Smarcc1 (SWI/SNF complex subunit SMARCC1), Mus musculus [P97496]

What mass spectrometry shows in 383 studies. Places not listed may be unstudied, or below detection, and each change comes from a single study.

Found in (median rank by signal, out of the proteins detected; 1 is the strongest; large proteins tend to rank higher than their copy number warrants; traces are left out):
- blood progenitor cells  #240 of 8300 (1 study)
- bone marrow inflammatory monocytes  #240 of 6700 (1 study)
- KP-1 cells  #180 of 3600 (1 study)
- preMegE bone marrow progenitors  #210 of 4200 (1 study)
- bone marrow pro/pre-B cells  #230 of 4200 (1 study)
- posterior presomitic mesoderm  #320 of 7400 (1 study)
- anterior presomitic mesoderm  #350 of 7500 (1 study)
- somites  #360 of 7500 (1 study)
- embryo head  #360 of 7400 (1 study)
- embryo  #320 of 5700 (1 study)
- AML cells  #320 of 5600 (1 study)
- head  #340 of 5800 (1 study)
- preCFU-E bone marrow progenitors  #310 of 4400 (1 study)
- gastruloids  #390 of 5000 (1 study)
- KPK cells  #350 of 3700 (1 study)
- embryonic stem cells  #400 of 4900 (24 studies, middle half 310 to 740)
- ML-1 cells  #480 of 7000 (1 study)
- E0771 cells  #450 of 6000 (1 study)
- retinal progenitor cells  #400 of 4700 (1 study)
- Ba/F3 cells  #440 of 4900 (3 studies, 380 to 530)
- MH22a cells  #500 of 6300 (1 study)
- pancreatic epithelial cells  #470 of 5400 (1 study)
- MutuDC cells  #510 of 6400 (1 study)
- activated splenocytes  #460 of 5000 (1 study)
- spermatogonia  #510 of 5900 (2 studies, 470 to 550)
- spleen B cells  #540 of 5900 (2 studies, 450 to 620)
- B16-F10 cells  #610 of 7400 (1 study)
- Th2 cells  #600 of 7200 (2 studies, 160 to 1000)
- lymph node T cells  #600 of 7000 (1 study)
- thymus  #670 of 7900 (2 studies, 660 to 680)
- Neuro-2a cells  #640 of 6900 (3 studies, 520 to 840)
- pre-B cells  #450 of 3000 (2 studies, 330 to 560)
- kidney medullary cells  #540 of 4200 (1 study)
- Hoxb8-FL cells  #430 of 2600 (1 study)
- cytotoxic T cells  #700 of 6600 (5 studies, 570 to 760)
- neural progenitor cells  #590 of 4600 (2 studies, 550 to 640)
- lineage-negative bone marrow cells  #580 of 4000 (1 study)
- muscle satellite cells  #480 of 2700 (1 study)
- T-cell blasts  #600 of 4100 (1 study)
- T cells  #680 of 5100 (4 studies, 220 to 920)
- CGR8 cells  #750 of 6000 (1 study)
- Hoxb8 progenitor cells  #690 of 4800 (1 study)
- neocortex  #730 of 5100 (1 study)
- blastocyst  #680 of 4300 (4 studies, 530 to 730)
- pluripotent stem cells  #870 of 7000 (1 study)
- B16 cells  #790 of 5600 (1 study)
- tail tendon  #520 of 2300 (1 study)
- fibroblasts  #880 of 6400 (2 studies, 600 to 1200)
- leukemia stem cells  #860 of 6100 (2 studies, 740 to 980)
- J774A.1 cells  #880 of 5900 (1 study)
- LSK hematopoietic stem and progenitor cells  #450 of 1500 (1 study)
- hematopoietic progenitor cells  #930 of 6600 (1 study)
- B cells  #900 of 6000 (3 studies, 610 to 1900)
- fetal liver HSPCs  #710 of 3800 (1 study)
- neuroblastoma tumor  #1100 of 8200 (2 studies)
- CD8+ T cells  #930 of 6100 (14 studies, middle half 690 to 1500)
- bone marrow monocytes  #770 of 4100 (1 study)
- LLC cells  #960 of 5500 (1 study)
- neural stem cells  #820 of 4000 (3 studies, 630 to 2000)
- iKras PDAC cells  #940 of 5100 (1 study)
- lung tumor  #930 of 5000 (2 studies, 320 to 1500)
- spermatocytes  #1100 of 7000 (1 study)
- NSC-34 cells  #1100 of 6300 (1 study)
- mIMCD-3 cells  #970 of 5100 (2 studies, 650 to 1300)
- round spermatids  #1100 of 6100 (2 studies, 810 to 1300)
- CD4+ T cells  #1100 of 6600 (8 studies, middle half 960 to 1300)
- kidney glomerulus  #1300 of 8800 (1 study)
- colon epithelium (Mus musculus with Citrobacter rodentium)  #1100 of 6300 (1 study)
- hematopoietic stem cells  #570 of 1500 (3 studies, 420 to 1400)
- activated B cells  #1300 of 7800 (2 studies, 800 to 1800)
- femur  #1200 of 6200 (1 study)
- induced regulatory T cells  #920 of 3800 (1 study)
- Th17 cells  #1000 of 4600 (2 studies, 390 to 1700)
- LM3 cells  #1200 of 5800 (1 study)
- naive CD4+ T cells  #960 of 3800 (3 studies, 770 to 1600)
- primary myoblasts  #1100 of 5000 (2 studies, 570 to 1600)
- BMA3.1A7 cells  #1200 of 5500 (1 study)
- mammary tumor cells  #820 of 2700 (1 study)
- NCU10K cells  #950 of 3600 (1 study)
- CLU177 cells  #1000 of 4100 (1 study)
- IMG microglial cells  #1400 of 7700 (2 studies, 1300 to 1600)
- γδT17 cells  #1300 of 6100 (1 study)
- BV-2 cells  #1300 of 6100 (4 studies, 480 to 3300)
- pelvis  #1300 of 6100 (1 study)
- intestinal organoids  #1200 of 4600 (3 studies, 900 to 1400)
- hepatoma cells  #1600 of 8600 (1 study)
- ovary  #1400 of 6900 (2 studies, 600 to 2300)
- cortical projection neurons  #660 of 1400 (1 study)
- muscle stem cells  #1400 of 6900 (1 study)
- cortical neurons (Mus musculus with West Nile virus)  #1200 of 4800 (1 study)
- small cell lung cancer cells  #1300 of 5700 (1 study)
- forearm bone  #1400 of 6400 (1 study)
- activated T cells  #840 of 2300 (1 study)
- colon (Mus musculus with Citrobacter rodentium)  #1200 of 4700 (1 study)
- immortalized macrophages  #1300 of 4900 (1 study)
- lung adenocarcinoma cells  #1300 of 5500 (1 study)
- mini-oocytes  #1400 of 6000 (1 study)
- RAW264.7 cells  #1300 of 4900 (5 studies, 920 to 1600)
- embryonic fibroblasts  #1400 of 5500 (23 studies, middle half 860 to 1800)
- naive CD8+ T cells  #1300 of 4700 (2 studies, 940 to 1700)
- lung tumor-derived cells  #840 of 1800 (1 study)
- colon epithelial cells  #1400 of 4700 (5 studies, 1200 to 2400)
- immortalized bone marrow-derived macrophages  #1300 of 4400 (5 studies, 1200 to 1800)
- quadriceps muscle  #1300 of 4000 (1 study)
- activated CD4+ T cells  #1400 of 4600 (2 studies, 1200 to 1500)
- MEF cells  #1500 of 5100 (1 study)
- cardiac outflow tract  #1700 of 6200 (1 study)
- orthotopic ovarian tumor  #650 of 930 (1 study)
- pancreatic cancer organoids  #1500 of 5100 (1 study)
- spleen  #1800 of 7000 (10 studies, middle half 1200 to 2200)
- spinal cord stem cell cultures  #1500 of 4900 (1 study)
- NIH-3T3 cells  #1600 of 4900 (7 studies, 1200 to 2600)
- spinal cord neural stem cells  #1600 of 5400 (1 study)
- Pfa1 embryonic fibroblasts  #980 of 1900 (1 study)
- cortical cultures  #1200 of 2700 (2 studies, 750 to 1600)
- bone marrow  #1500 of 4400 (4 studies, 1100 to 2800)
- C2C12 cells  #1800 of 6100 (2 studies, 1600 to 2000)
- cortical cultures (Mus musculus with Human alphaherpesvirus 1)  #1500 of 4100 (1 study)
- AML12 cells  #1400 of 3900 (2 studies, 1200 to 1700)
- bone marrow neutrophils  #1400 of 3700 (4 studies, 590 to 1800)
- cortical GFP-negative cells  #1600 of 4700 (1 study)
- thoracic aorta  #2100 of 7900 (1 study)
- pancreatic cancer cells  #2100 of 7100 (1 study)
- small intestine  #1900 of 6000 (2 studies, 1200 to 2700)
- calvaria  #1700 of 4600 (1 study)
- morula  #1700 of 4300 (2 studies, 1300 to 2100)
- cortical neurons  #2000 of 5800 (6 studies, 1000 to 3300)
- embryonic cerebral cortex  #2100 of 6200 (2 studies, 2000 to 2100)
- testis  #2100 of 6600 (6 studies, 1700 to 3500)
- pericytes  #1900 of 5000 (1 study)
- natural killer cells  #1800 of 4600 (1 study)
- bone marrow-derived macrophages  #2100 of 6300 (5 studies, 1900 to 3200)
- MPC3 cells  #1400 of 2500 (1 study)
- granulosa cells  #1600 of 3200 (1 study)
- cancer-associated fibroblasts  #2100 of 5500 (1 study)
- astrocytes  #2300 of 6800 (2 studies, 1700 to 3000)
- oocytes  #1900 of 4700 (2 studies, 1400 to 2500)
- N9 microglia  #2300 of 6300 (1 study)
- tenocytes  #2200 of 6200 (1 study)
- blood basophils  #1700 of 3700 (1 study)
- gastric epithelial cells  #1900 of 4400 (1 study)
- marginal zone B cells  #2000 of 4900 (1 study)
- splenic marginal zone B cells  #2000 of 4900 (1 study)
- spinal cord macrophages  #2600 of 8400 (1 study)
- inhibitory forebrain neurons  #1800 of 3800 (1 study)
- MIN6 cells  #2600 of 8300 (1 study)
- spleen T cells  #1700 of 3300 (1 study)
- intestinal epithelial cells  #2500 of 7300 (1 study)
- hepatocytes  #2500 of 7100 (2 studies, 2000 to 2900)
- microglia  #2300 of 6300 (7 studies, 480 to 4000)
- macrophages  #2200 of 5500 (2 studies, 840 to 3500)
- back skin  #1800 of 3600 (1 study)
- podocytes  #2600 of 7400 (1 study)
- Y1 cells  #1800 of 3400 (1 study)
- forebrain  #2700 of 7600 (1 study)
- preosteoclasts  #2300 of 5600 (1 study)
- blood myeloid cells  #2400 of 6000 (1 study)
- intestine  #2400 of 6000 (4 studies, 1800 to 3800)
- skeletal muscle  #2500 of 6500 (3 studies, 2000 to 3700)
- colon  #2700 of 7500 (5 studies, 1400 to 3800)
- Hoxb8-derived neutrophils  #2000 of 3900 (1 study)
- kidney  #2900 of 7700 (6 studies, 1600 to 4600)
- lung neutrophils  #2200 of 4200 (1 study)
- Pfa1 cells  #2100 of 4100 (1 study)
- glomerulus  #2600 of 6100 (3 studies, 860 to 2700)
- Hepa 1-6 cells  #2700 of 6100 (2 studies, 2400 to 2900)
- jejunum  #2500 of 5400 (3 studies, 2500 to 3500)
- full-grown oocytes  #2100 of 3800 (2 studies, 1800 to 2500)
- GT1-7 cells  #2300 of 4200 (1 study)
- forepaw  #2100 of 3500 (1 study)
- lung fibroblasts  #3000 of 7100 (1 study)
- reprogrammed hepatocytes  #2200 of 3800 (1 study)
- small intestine epithelium  #2600 of 4900 (1 study)
- glomeruli  #3600 of 9700 (1 study)
- RAW264.7 cells (Mus musculus with Streptococcus suis)  #2000 of 2800 (1 study)
- muscle-tendon junction  #2200 of 3400 (1 study)
- osteoclasts  #2200 of 3400 (1 study)
- ileum  #2900 of 6100 (1 study)
- liver  #3000 of 6200 (20 studies, middle half 2500 to 3600)
- bone marrow-derived dendritic cells  #2200 of 3200 (1 study)
- lung  #3000 of 6300 (8 studies, middle half 2000 to 3900)
- skin fibroblasts  #2800 of 5400 (1 study)
- cortical astrocytes  #3200 of 6500 (1 study)
- cerebral cortex  #3300 of 7000 (3 studies, 1600 to 4800)
- mast cells  #3200 of 6600 (1 study)
- late 2-cell embryo  #2900 of 5200 (2 studies, 2300 to 3500)
- primary neurons  #3800 of 9200 (1 study)
- stomach  #3600 of 8000 (2 studies, 2800 to 4400)
- striatum  #3800 of 8300 (2 studies, 3100 to 4500)
- hypothalamus  #3400 of 6300 (1 study)
- proximal colon  #3400 of 5900 (1 study)
- retina  #3600 of 6500 (4 studies, 2700 to 4700)
- distal colon  #3400 of 6000 (1 study)
- cerebellum  #3500 of 6000 (1 study)
- brown adipose tissue  #3100 of 4700 (1 study)
- large intestine  #4000 of 7300 (1 study)
- hippocampal neurons  #4300 of 8000 (1 study)
- heart  #4000 of 6500 (3 studies, 2900 to 4200)
- brain  #4800 of 9400 (3 studies, 4300 to 4800)
- diaphragm  #3900 of 6100 (1 study)
- peritoneal macrophages  #4700 of 6800 (1 study)
- gonadal white adipocytes  #5000 of 7600 (1 study)
- cultured microglia  #4900 of 7000 (1 study)
- visceral adipose tissue  #5800 of 8700 (1 study)
- subcutaneous adipose tissue  #5900 of 8700 (1 study)

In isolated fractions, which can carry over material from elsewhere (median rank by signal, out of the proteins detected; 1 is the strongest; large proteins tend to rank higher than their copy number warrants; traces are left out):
- embryonic fibroblasts, chromatin gradient fraction 2  #20 of 1900 (1 study)
- embryonic stem cells, nuclear extract  #54 of 3200 (2 studies, 32 to 77)
- embryonic stem cells, mitotic chromosomes  #70 of 3100 (1 study)
- embryonic fibroblasts, chromatin gradient fraction 4  #59 of 1900 (1 study)
- embryonic fibroblasts, chromatin gradient fraction 3  #45 of 990 (1 study)
- embryonic stem cells, nucleus  #100 of 4200 (3 studies, 56 to 240)
- early differentiated embryonic stem cells, chromatin  #110 of 4200 (1 study)
- epiblast stem cells, chromatin  #120 of 4000 (1 study)
- C2C12 cells, nucleus  #180 of 5800 (1 study)
- pluripotent stem cells, chromatin  #190 of 5600 (1 study)
- embryonic stem cells, chromatin  #210 of 3400 (6 studies, 88 to 390)
- forebrain excitatory neurons, nucleus  #250 of 2100 (1 study)
- pancreas, soluble fraction  #390 of 4000 (1 study)
- SCLC cells, extracellular vesicles  #360 of 2300 (1 study)
- bone marrow, cytoplasm  #880 of 7300 (1 study)
- pachytene/diplotene/diakinesis spermatocytes, chromatin  #480 of 2000 (1 study)
- stem cells, chromatin  #710 of 4300 (1 study)
- embryonic stem cells, cytosol  #680 of 3300 (1 study)
- bone marrow, membranes  #1100 of 8500 (1 study)
- induced regulatory T cells, cell surface  #600 of 2400 (1 study)
- iKras PDAC cells, RNA-bound proteins (OOPS interface)  #640 of 2600 (1 study)
- J774 macrophages, light membranes  #700 of 3100 (1 study)
- brain, pericentric heterochromatin  #730 of 2800 (1 study)
- iKras PDAC cells, OOPS organic phase  #800 of 2800 (1 study)
- MH-S cells, extracellular vesicles  #1100 of 4300 (1 study)
- mesothelial cells, membranes  #1600 of 6000 (1 study)

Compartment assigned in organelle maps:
- nucleus  kidney, liver

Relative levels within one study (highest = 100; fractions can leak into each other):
- blastocyst 100, morula 50, 8-cell embryo 41, 4-cell embryo 24, down to late 1-cell embryo 22
- microglia 100, BV-2 cells 75, cultured microglia 18
- fractions of neural stem cells: nucleus 100, whole 11, cytosol 2

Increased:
- mouse oocytes and preimplantation embryos; 8-cell embryo vs 4-cell embryo: 1.7× (n=3)
- primary B cells from mouse lymph nodes, activated in culture; LPS + IL-4 stimulation vs naive: 2.9× (n=3)
- blastocysts from C57BL/6J female x PWK/PhJ male mice, cultured in vitro from 8-cell embryos vs full-grown oocytes of C57BL/6J female mice; blastocyst vs full-grown oocyte: 11× (n=2)
- CD8+ T cells from wild-type mice; CD3/CD28 stimulation for 48 h vs not stimulated, Foxk1 knockout: 1.8× (n=4)
- decellularized extracellular matrix of colon from mice; DSS colitis day 80 vs healthy: 6.6× (n=5)
- EpCAM+ colonic epithelial cells sorted from distal colon of C57BL/6 mice; wild-type C. rodentium-attached cells (6 dpi) vs uninfected: 1.6× (n=3)
- EpCAM+ colonic epithelial cells sorted from distal colon of C57BL/6 mice; CRM12 C. rodentium-attached cells (6 dpi) vs uninfected: 1.8× (n=3)
- mouse HL-1 cardiomyocyte cells; hypoxia (10% O2) 24 h vs normoxia: 5.8× (n=3)
- intestinal epithelial cells isolated from the colon of mice; wild-type Citrobacter rodentium infection vs uninfected: 1.5× (n=2)
- leukemia stem cell-enriched GFP+Kit+ bone marrow cells from mice transplanted with LSK cells transduced with an oncogene; AML1-ETO-driven vs MLL-AF9-driven leukemia: 2.2× (n=4)
- liver of male C57BL/6 mice; CCl4 vs olive oil control: 1.4× (n=3)
- liver of mice; liver-specific Lonp1 knockout vs wild type: 1.6× (n=3)
- liver of adult male CD2F1 mice; C26 tumour-bearing cachexia vs PBS control, both vehicle-treated: 1.9× (n=4)
- oocyte-like cells (mini-oocytes) induced in culture from mouse embryonic stem cells vs fully grown oocytes collected from ovaries of mice; 4F mini-oocytes (day 21) vs in vivo fully grown oocytes: 4.1× (n=3)
- oocyte-like cells (mini-oocytes) induced in culture from mouse embryonic stem cells vs fully grown oocytes collected from ovaries of mice; 8F mini-oocytes (day 21) vs in vivo fully grown oocytes: 2.9× (n=3)
- mouse NIH-3T3 fibroblasts; valinomycin with oleic acid vs valinomycin alone: quantified only in Valinomycin + oleic acid (n=3)
- sorted male germ cells from mouse testis; early pachytene vs zygotene spermatocytes: 1.9× (n=3)
- flow-sorted splenic CD4+ T cells from Plasmodium chabaudi-infected mice at day 6 of infection; activated (CD11a-positive) vs control (CD11a-negative) CD4+ T cells, in wild-type mice: 2.3× (n=3)
- flow-sorted splenic CD4+ T cells from Plasmodium chabaudi-infected mice at day 6 of infection; activated (CD11a-positive) vs control (CD11a-negative) CD4+ T cells, in P2rx7 knockout mice: 3.8× (n=3)

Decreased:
- splenic follicular B cells from mice, sorted and activated in culture with anti-IgM and IL-4 for 24 h; Myc knockout vs control: 1.6× (n=3)
- membrane fraction of bone marrow cells from INR leukemic mice co-cultured with bone marrow endothelial cells; Compound 27 Elovl1 inhibitor (7 days) vs vehicle: 2.2× (n=3)
- brain of C57BL/6J mice; 4 weeks vs 1 week of age: 1.6× (n=9)
- EpCAM+ colonic epithelial cells sorted from distal colon of C57BL/6 mice; C. rodentium-attached vs non-attached cells, wild-type infection at 6 dpi: 1.5× (n=3)
- cultured mouse cells with mutant ZNG1 vs cultured mouse cells with wild-type ZNG1; ZNG1 mutant vs wild type, both with Beng50: 2.4× (n=4)
- neutrophils differentiated from mouse Hoxb8 cells for 4 days vs mouse Hoxb8 cell-derived progenitors, before differentiation; day 4 neutrophils vs day 0 progenitors, control cells: 3.7× (n=3)
- mini-gut organoids grown from mouse Lgr5+ intestinal stem cells in Matrigel; differentiated enterocyte-like state (Wnt inhibition with IWP-2) vs crypt-like state (Wnt stimulation with CHIR99021): 2× (n=3)
- mini-gut organoids grown in Matrigel from mouse Lgr5+ intestinal stem cells; differentiated (Wnt inhibition, IWP-2) vs crypt-like (Wnt stimulation, CHIR99021): 2× (n=3)
- kidney of C57BL/6J mice; 4 weeks vs 1 week of age: 2.9× (n=10)
- Slc33a1 knockout KPK mouse lung cancer cells; Slc33a1 knockout with empty vector vs Slc33a1 cDNA add-back: 1.3× (n=3)
- whole lenses of 3-month-old C57BL/6 mice; Crybb3 promoter deletion vs wild type, 3 months old: 2.4× (n=2)
- liver of male C57BL/6 mice; NPLC0393 vs no NPLC0393, both with CCl4: 1.3× (n=3)
- liver of C57BL/6J mice; 4 weeks vs 1 week of age: 1.9× (n=10)
- cultured primary mouse mast cells; IgE and IL-4 vs untreated: 1.9× (n=4)
- neocortex lysate of CD-1 mice; E15.5 vs E14: 1.8× (n=3)
- neocortex lysate of CD-1 mice; P0 vs E17: 1.5× (n=3)
- mouse NIH-3T3 fibroblasts; valinomycin vs vehicle: quantified only in DMSO control (n=3)
- oocytes isolated from mouse ovaries; postnatal day 15 vs day 10: 2.6× (n=6)
- primary myoblasts isolated from mouse gastrocnemius muscle and expanded in culture; ERK inhibitor (24 h) vs DMSO: 1.7× (n=3)
- spleen of C57BL/6J mice; 4 weeks vs 1 week of age: 1.5× (n=10)

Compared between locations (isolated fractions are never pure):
- Mus musculus; kidney vs brain: 1.4× higher (n=2)
- Mus musculus; Lgr5-high cells vs Lgr5-low cells: 1.6× higher (n=12)
- mouse neural stem cells; nucleus vs whole cell input: 9.4× higher (n=4)
- mouse neural stem cells; nucleus vs cytosol: 42× higher (n=4)
- Mus musculus T-cell blasts; TIS vs parental cell lysate: 6.1× lower (n=3)
- Mus musculus T-cell blasts; exosomes vs parental cell lysate: 13× lower (n=3)
- Mus musculus T-cell blasts; TIS vs parental cell lysate: 28× lower (n=3)
- Mus musculus T-cell blasts; exosomes vs parental cell lysate: 3.3× lower (n=3)

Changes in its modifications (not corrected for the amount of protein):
- S309 phosphorylation (P97496): mouse Ba/F3 pro-B cells expressing JAK2; ruxolitinib and EPO vs EPO alone, wild-type JAK2: quantified only in WT EPO (n=4)
- S309 phosphorylation (P97496): mouse Ba/F3 pro-B cells expressing JAK2 V617F; MEK inhibitor vs DMSO: 2.2× higher (n=4)
- S318 phosphorylation (P97496): Erk1-knockout, Erk2-null mouse embryonic stem cells expressing analogue-sensitive Erk2 Q103A and inducible cRAF-ErT2; 1-NM-PP1 vs DMSO pretreatment, both with 4OHT induction: 3.4× lower (n=3)
- S356 phosphorylation (P97496): mouse Ba/F3 pro-B cells expressing JAK2; EPO vs untreated, wild-type JAK2: 2.1× higher (n=4)
- S356 phosphorylation (P97496): mouse Ba/F3 pro-B cells expressing JAK2; ruxolitinib and EPO vs EPO alone, wild-type JAK2: 2.8× lower (n=4)
- S356 phosphorylation (P97496): cultured hippocampal neurons from mouse embryos (DIV21); high KCl (56 mM, 5 min) vs low KCl (5.6 mM, 5 min): 1.9× higher (n=4)
- S356 phosphorylation (P97496): hippocampus of adult male C57BL/6N mice; pilocarpine-induced status epilepticus vs mock treatment, both 4 h after, diazepam given to both: 2.3× higher (n=4)
- S572 phosphorylation (P97496): mouse embryonic stem cells (E14TG2a) differentiated towards epiblast-like cells; 72 h of epiblast-like cell induction vs untreated: 3.3× higher (n=4)
- S800 phosphorylation (P97496): mouse Ba/F3 pro-B cells expressing JAK2; JAK2 V617F vs wild-type JAK2, both untreated: quantified only in V617F untreated (n=4)
- S800 phosphorylation (P97496): quiescent primary lung fibroblasts from mice, grown to confluence in culture; 450 mOsm/l medium vs 350 mOsm/l control, both at 37 °C: 1.5× lower (n=2)
- S800 phosphorylation (P97496): quiescent primary lung fibroblasts from mice, grown to confluence in culture; 32 °C vs 37 °C, both in 350 mOsm/l medium: 1.5× lower (n=2)
- S800 phosphorylation (P97496): mouse NIH3T3 cell clones stably expressing human Erk1; day 3 vs day 1 after plating, Erk1 R84S: 1.9× higher (n=3)
- T397 phosphorylation (P97496): mouse Ba/F3 pro-B cells expressing JAK2 V617F; Ybx1 shRNA knockdown vs non-targeting shRNA: 1.7× lower (n=4)